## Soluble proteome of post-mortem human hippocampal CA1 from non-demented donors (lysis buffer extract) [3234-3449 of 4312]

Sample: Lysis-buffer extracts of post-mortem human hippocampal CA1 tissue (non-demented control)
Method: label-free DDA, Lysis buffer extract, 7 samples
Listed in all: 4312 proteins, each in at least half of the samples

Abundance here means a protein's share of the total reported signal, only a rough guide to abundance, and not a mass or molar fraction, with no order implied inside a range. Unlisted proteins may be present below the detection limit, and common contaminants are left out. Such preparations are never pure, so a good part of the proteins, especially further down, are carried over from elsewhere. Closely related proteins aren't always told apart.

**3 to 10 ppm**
ABHD12 Lysophosphatidylserine lipase ABHD12 [known location: endoplasmic reticulum]
ACTR10 Actin-related protein 10 [known location: cytoplasm and cytoskeleton]
ADARB1 Double-stranded RNA-specific editase 1 [known location: nucleus and nucleolus]
ADH1C Alcohol dehydrogenase 1C [known location: cytoplasm]
ADI1 Acireductone dioxygenase [known location: cytoplasm and nucleus]
AGPS Alkyldihydroxyacetonephosphate synthase, peroxisomal [known location: peroxisome]
AKT1S1 Proline-rich AKT1 substrate 1 [known location: cytoplasm and cytosol]
ALG2 Alpha-1,3/1,6-mannosyltransferase ALG2 [known location: endoplasmic reticulum]
ALG6 Dolichyl pyrophosphate Man9GlcNAc2 alpha-1,3-glucosyltransferase [known location: endoplasmic reticulum]
AMACR Alpha-methylacyl-CoA racemase [known location: peroxisome and mitochondrion]
ANTXR1 Anthrax toxin receptor 1 [known location: cell membrane and cell projection]
AP1G1 AP-1 complex subunit gamma-1 [known location: Golgi and cytoplasmic vesicle]
APC2 Adenomatous polyposis coli protein 2 [known location: cytoplasm and cytoskeleton]
APOO MICOS complex subunit MIC26 [known location: mitochondrion and secreted]
ARF5 ADP-ribosylation factor 5 [known location: Golgi and cytoplasm]
ARGLU1 Arginine and glutamate-rich protein 1 [known location: nucleus and chromosome]
ARMC1 Armadillo repeat-containing protein 1 [known location: cytoplasm and mitochondrion]
ASAP2 Arf-GAP with SH3 domain, ANK repeat and PH domain-containing protein 2 [known location: cytoplasm and Golgi]
ATE1 Arginyl-tRNA--protein transferase 1 [known location: nucleus and cytoplasm]
ATP2B3 Plasma membrane calcium-transporting ATPase 3 [known location: cell membrane and presynaptic cell membrane]
BAG2 BAG family molecular chaperone regulator 2
BCR Breakpoint cluster region protein [known location: postsynaptic density and cell projection]
BNIP3 BCL2/adenovirus E1B 19 kDa protein-interacting protein 3 [known location: mitochondrion]
BOLA1 BolA-like protein 1 [known location: mitochondrion]
C12orf57 Protein C10 [known location: cytoplasm]
C18orf32 UPF0729 protein C18orf32 [known location: endoplasmic reticulum and lipid droplet]
C1orf122 Uncharacterized protein C1orf122
C1R Complement C1r subcomponent [known location: secreted and cell surface]
C2CD2 C2 domain-containing protein 2 [known location: membrane]
CCDC177 Coiled-coil domain-containing protein 177
CCN3 CCN family member 3 [known location: secreted and cytoplasm]
CCNY Cyclin-Y [known location: cell membrane and nucleus]
CD46 Membrane cofactor protein [known location: cytoplasmic vesicle and secretory vesicle]
CDS1 Phosphatidate cytidylyltransferase 1 [known location: endoplasmic reticulum]
CELF1 CUGBP Elav-like family member 1 [known location: nucleus and cytoplasm]
CEP41 Centrosomal protein of 41 kDa [known location: cytoplasm and cytoskeleton]
CFHR1 Complement factor H-related protein 1 [known location: secreted]
CHCHD5 Coiled-coil-helix-coiled-coil-helix domain-containing protein 5 [known location: mitochondrion]
CHMP1B Charged multivesicular body protein 1b [known location: cytoplasm and cytosol]
CHST14 Carbohydrate sulfotransferase 14 [known location: Golgi]
CKMT2 Creatine kinase S-type, mitochondrial [known location: mitochondrion]
CLCN7 H(+)/Cl(-) exchange transporter 7 [known location: lysosome]
CNK3/IPCEF1 CNK3/IPCEF1 fusion protein
COL14A1 Collagen alpha-1(XIV) chain [known location: secreted and extracellular space]
COL4A1 Collagen alpha-1(IV) chain [known location: secreted and extracellular space]
COQ9 Ubiquinone biosynthesis protein COQ9, mitochondrial [known location: mitochondrion]
COX19 Cytochrome c oxidase assembly protein COX19 [known location: cytoplasm and cytosol]
COX20 Cytochrome c oxidase assembly protein COX20, mitochondrial [known location: mitochondrion]
COX7C Cytochrome c oxidase subunit 7C, mitochondrial [known location: mitochondrion]
CPD Carboxypeptidase D [known location: cell membrane]
CPNE1 Copine-1 [known location: nucleus and cytoplasm]
CRYGB Gamma-crystallin B
CRYGC Gamma-crystallin C
CRYGD Gamma-crystallin D
CUL5 Cullin-5 [known location: nucleus]
CYBRD1 Plasma membrane ascorbate-dependent reductase CYBRD1 [known location: cell membrane and apical cell membrane]
DCT L-dopachrome tautomerase [known location: melanosome membrane and melanosome]
DGUOK Deoxyguanosine kinase, mitochondrial [known location: mitochondrion]
DHRS13 Dehydrogenase/reductase SDR family member 13 [known location: secreted]
DHX30 ATP-dependent RNA helicase DHX30 [known location: cytoplasm and mitochondrion]
DIP2A Disco-interacting protein 2 homolog A [known location: cell membrane and mitochondrion]
DNAJC7 DnaJ homolog subfamily C member 7 [known location: cytoplasm and nucleus]
ECHDC1 Ethylmalonyl-CoA decarboxylase [known location: cytoplasm and cytosol]
EDC4 Enhancer of mRNA-decapping protein 4 [known location: cytoplasm and p-body]
EFNB2 Ephrin-B2 [known location: cell membrane and cell junction]
EIF4A2 Eukaryotic initiation factor 4A-II
ELAC2 Zinc phosphodiesterase ELAC protein 2 [known location: mitochondrion and nucleus]
EMC2 ER membrane protein complex subunit 2 [known location: endoplasmic reticulum]
EPHB2 Ephrin type-B receptor 2 [known location: cell membrane and cell projection]
FAM131B Protein FAM131B
FAS Tumor necrosis factor receptor superfamily member 6 [known location: cell membrane and membrane raft]
FGD4 FYVE, RhoGEF and PH domain-containing protein 4 [known location: cytoplasm and cytoskeleton]
FKBP8 Peptidyl-prolyl cis-trans isomerase FKBP8 [known location: mitochondrion]
FMNL2 Formin-like protein 2 [known location: cytoplasm]
FOLR1 Folate receptor alpha [known location: cell membrane and apical cell membrane]
FXR1 RNA-binding protein FXR1 [known location: cytoplasm and cytoplasmic ribonucleoprotein granule]
FZD5 Frizzled-5 [known location: cell membrane and Golgi]
GALNT4 Polypeptide N-acetylgalactosaminyltransferase 4 [known location: Golgi]
GGPS1 Geranylgeranyl pyrophosphate synthase [known location: cytoplasm and perinuclear region]
GHDC GH3 domain-containing protein [known location: endoplasmic reticulum and nucleus]
GNB4 Guanine nucleotide-binding protein subunit beta-4
GOLGA1 Golgin subfamily A member 1 [known location: Golgi and cytoplasmic vesicle]
GOLGA5 Golgin subfamily A member 5 [known location: Golgi]
GPS1 COP9 signalosome complex subunit 1 [known location: cytoplasm and nucleus]
GRIA3 Glutamate receptor 3 [known location: cell membrane and postsynaptic cell membrane]
H1-5 Histone H1.5 [known location: nucleus and chromosome]
HCCS Holocytochrome c-type synthase [known location: mitochondrion and membrane]
HLA-B HLA class I histocompatibility antigen, B alpha chain [known location: cell membrane and endoplasmic reticulum]
HMGB3 High mobility group protein B3 [known location: nucleus and chromosome]
HMGCL Hydroxymethylglutaryl-CoA lyase, mitochondrial [known location: mitochondrion and peroxisome]
ICAM1 Intercellular adhesion molecule 1 [known location: membrane]
IFITM1 Interferon-induced transmembrane protein 1 [known location: cell membrane and lysosome]
IFT25 Intraflagellar transport protein 25 homolog [known location: cell projection and cilium]
IGHV3OR16-9 Immunoglobulin heavy variable 3/OR16-9 (non-functional)
IGKV3-7 Probable non-functional immunoglobulin kappa variable 3-7 [known location: secreted and cell membrane]
ISCA1 Iron-sulfur cluster assembly 1 homolog, mitochondrial [known location: mitochondrion]
ISOC2 Isochorismatase domain-containing protein 2 [known location: cytoplasm and nucleus]
ITGAM Integrin alpha-M [known location: cell membrane and membrane raft]
KCNAB2 Voltage-gated potassium channel subunit beta-2 [known location: cytoplasm and membrane]
KIF3A Kinesin-like protein KIF3A [known location: cytoplasm and cytoskeleton]
L2HGDH L-2-hydroxyglutarate dehydrogenase, mitochondrial [known location: mitochondrion]
LAMTOR1 Ragulator complex protein LAMTOR1 [known location: lysosome and late endosome membrane]
LAMTOR2 Ragulator complex protein LAMTOR2 [known location: late endosome membrane and lysosome]
LBH Protein LBH [known location: nucleus and cytoplasm]
LYN Tyrosine-protein kinase Lyn [known location: cell membrane and nucleus]
LYNX1 Ly-6/neurotoxin-like protein 1 [known location: cell membrane and cell projection]
MAN2B2 Epididymis-specific alpha-mannosidase [known location: secreted]
MDC1 Mediator of DNA damage checkpoint protein 1 [known location: nucleus and chromosome]
MEAK7 MTOR-associated protein MEAK7 [known location: membrane and cytoplasm]
MOB4 MOB-like protein phocein [known location: cytoplasm and perinuclear region]
MRC2 C-type mannose receptor 2 [known location: membrane]
MRPL38 Large ribosomal subunit protein mL38 [known location: mitochondrion]
MRPL9 Large ribosomal subunit protein bL9m [known location: mitochondrion]
MSRA Mitochondrial peptide methionine sulfoxide reductase [known location: mitochondrion and cytoplasm]
MTMR1 Phosphatidylinositol-3-phosphate phosphatase MTMR1 [known location: cell membrane and cytoplasm]
MTX1 Metaxin-1 [known location: membrane and mitochondrion]
MYO1B Unconventional myosin-Ib
NAGA Alpha-N-acetylgalactosaminidase [known location: lysosome]
NDE1 Nuclear distribution protein nudE homolog 1 [known location: cytoplasm and cytoskeleton]
NFS1 Cysteine desulfurase [known location: mitochondrion and cytoplasm]
NID1 Nidogen-1 [known location: secreted and extracellular space]
NOMO2 BOS complex subunit NOMO2 [known location: endoplasmic reticulum]
NSUN2 RNA cytosine C(5)-methyltransferase NSUN2 [known location: nucleus and nucleolus]
NUDCD2 NudC domain-containing protein 2 [known location: chromosome and centromere]
NUDT16 U8 snoRNA-decapping enzyme [known location: nucleus and nucleoplasm]
NYAP2 Neuronal tyrosine-phosphorylated phosphoinositide-3-kinase adapter 2
OSBP Oxysterol-binding protein 1 [known location: cytoplasm and cytosol]
OSBP2 Oxysterol-binding protein 2 [known location: membrane and cytoplasmic vesicle]
P2RX7 P2X purinoceptor 7 [known location: cell membrane]
PALS1 Protein PALS1 [known location: Golgi and cell membrane]
PCBP3 Poly(rC)-binding protein 3 [known location: cytoplasm]
PDCD4 Programmed cell death protein 4 [known location: nucleus and cytoplasm]
PDCL3 Phosducin-like protein 3 [known location: cytoplasm and perinuclear region]
PDE12 2',5'-phosphodiesterase 12 [known location: mitochondrion]
PDZD8 PDZ domain-containing protein 8 [known location: endoplasmic reticulum]
PHACTR3 Phosphatase and actin regulator 3 [known location: nucleus]
PHYHD1 Phytanoyl-CoA dioxygenase domain-containing protein 1
PIP5K1C Phosphatidylinositol 4-phosphate 5-kinase type-1 gamma [known location: cell membrane and endomembrane system]
PKIB cAMP-dependent protein kinase inhibitor beta
PNN Pinin [known location: nucleus and cell junction]
POLDIP3 Polymerase delta-interacting protein 3 [known location: nucleus and cytoplasm]
POLR2D DNA-directed RNA polymerase II subunit RPB4 [known location: nucleus]
PON1 Serum paraoxonase/arylesterase 1 [known location: secreted and extracellular space]
PPID Peptidyl-prolyl cis-trans isomerase D [known location: cytoplasm and nucleus]
PPM1E Protein phosphatase 1E [known location: nucleus and cytoplasm]
PPP4R4 Serine/threonine-protein phosphatase 4 regulatory subunit 4 [known location: cytoplasm]
PSMD14 26S proteasome non-ATPase regulatory subunit 14
PTPRG Receptor-type tyrosine-protein phosphatase gamma [known location: membrane]
PUDP Pseudouridine-5'-phosphatase
RAB6D Ras-related protein Rab-6D
RABGAP1 Rab GTPase-activating protein 1 [known location: cytoplasm and cytosol]
RABGGTA Geranylgeranyl transferase type-2 subunit alpha
RAD21 Double-strand-break repair protein rad21 homolog [known location: nucleus and chromosome]
RBBP4 Histone-binding protein RBBP4 [known location: nucleus and chromosome]
RBM39 RNA-binding protein 39 [known location: nucleus]
RDH8 Retinol dehydrogenase 8 [known location: membrane]
RECK Reversion-inducing cysteine-rich protein with Kazal motifs [known location: cell membrane]
RETREG3 Reticulophagy regulator 3 [known location: endoplasmic reticulum]
RGS17 Regulator of G-protein signaling 17 [known location: membrane and synapse]
RNF121 E3 ubiquitin ligase RNF121 [known location: endoplasmic reticulum]
RNF181 E3 ubiquitin-protein ligase RNF181
ROGDI Protein rogdi homolog [known location: nucleus and presynapse]
RPL22 Large ribosomal subunit protein eL22 [known location: cytoplasm]
RPS14 Small ribosomal subunit protein uS11 [known location: cytoplasm and nucleus]
RPS16 Small ribosomal subunit protein uS9 [known location: cytoplasm and nucleus]
RRH Visual pigment-like receptor peropsin [known location: membrane]
SAMHD1 Deoxynucleoside triphosphate triphosphohydrolase SAMHD1 [known location: nucleus and chromosome]
SARDH Sarcosine dehydrogenase, mitochondrial [known location: mitochondrion]
SARS2 Serine--tRNA ligase, mitochondrial [known location: mitochondrion]
SDCBP Syntenin-1 [known location: cell junction and focal adhesion]
SDF2 Stromal cell-derived factor 2 [known location: secreted]
SDR39U1 Epimerase family protein SDR39U1
SEC61A1 Protein transport protein Sec61 subunit alpha isoform 1 [known location: endoplasmic reticulum]
SERPIND1 Heparin cofactor 2
SERPINH1 Serpin H1 [known location: endoplasmic reticulum]
SF3B5 Splicing factor 3B subunit 5 [known location: nucleus]
SGSM1 Small G protein signaling modulator 1 [known location: Golgi and cytoplasmic vesicle membrane]
SH3GLB1 Endophilin-B1 [known location: cytoplasm and Golgi]
SLC35B2 Adenosine 3'-phospho 5'-phosphosulfate transporter 1 [known location: Golgi]
SLC4A4 Electrogenic sodium bicarbonate cotransporter 1 [known location: basolateral cell membrane and cell membrane]
SMIM20 Small integral membrane protein 20 [known location: mitochondrion and secreted]
SMNDC1 Survival of motor neuron-related-splicing factor 30 [known location: nucleus and cajal body]
SMU1 WD40 repeat-containing protein SMU1 [known location: cytoplasm and nucleus]
SNRNP70 U1 small nuclear ribonucleoprotein 70 kDa [known location: nucleus and nucleoplasm]
SNRPE Small nuclear ribonucleoprotein E [known location: cytoplasm and cytosol]
SNW1 SNW domain-containing protein 1 [known location: nucleus]
SON Protein SON [known location: nucleus]
SPTBN4 Spectrin beta chain, non-erythrocytic 4 [known location: cytoplasm and cytoskeleton]
SRRM1 Serine/arginine repetitive matrix protein 1 [known location: nucleus]
STAT1 Signal transducer and activator of transcription 1-alpha/beta [known location: cytoplasm and nucleus]
STRA6 Receptor for retinol uptake STRA6 [known location: cell membrane]
STT3B Dolichyl-diphosphooligosaccharide--protein glycosyltransferase subunit STT3B [known location: endoplasmic reticulum]
SUSD2 Sushi domain-containing protein 2 [known location: cell membrane]
SVOP Synaptic vesicle 2-related protein [known location: cytoplasmic vesicle and secretory vesicle]
SYNJ2BP Synaptojanin-2-binding protein [known location: mitochondrion]
TBCC Tubulin-specific chaperone C [known location: cytoplasm]
THEM6 Protein THEM6 [known location: secreted]
TIAL1 Nucleolysin TIAR [known location: nucleus and cytoplasm]
TIMM8B Mitochondrial import inner membrane translocase subunit Tim8 B [known location: mitochondrion]
TMEM35A Novel acetylcholine receptor chaperone [known location: peroxisome and cytoplasmic vesicle]
TMEM63B Mechanosensitive cation channel TMEM63B [known location: cell membrane and endoplasmic reticulum]
TMLHE Trimethyllysine dioxygenase, mitochondrial [known location: mitochondrion]
TOR1A Torsin-1A [known location: endoplasmic reticulum and nucleus]
TRA2B Transformer-2 protein homolog beta [known location: nucleus]
TRIP6 Thyroid receptor-interacting protein 6 [known location: cytoplasm and cytoskeleton]
TRIR Telomerase RNA component interacting RNase
TSSC4 U5 small nuclear ribonucleoprotein TSSC4 [known location: nucleus and cytoplasm]
TUBA8 Tubulin alpha-8 chain [known location: cytoplasm and cytoskeleton]
TYRO3 Tyrosine-protein kinase receptor TYRO3 [known location: cell membrane]
UBE2H Ubiquitin-conjugating enzyme E2 H
UPB1 Beta-ureidopropionase [known location: cytoplasm]
UQCRQ Cytochrome b-c1 complex subunit 8 [known location: mitochondrion]
VAC14 Protein VAC14 homolog [known location: endosome membrane and microsome membrane]
VWA5A von Willebrand factor A domain-containing protein 5A
WIPI2 WD repeat domain phosphoinositide-interacting protein 2 [known location: preautophagosomal structure membrane]
YBX3 Y-box-binding protein 3 [known location: cytoplasm and nucleus]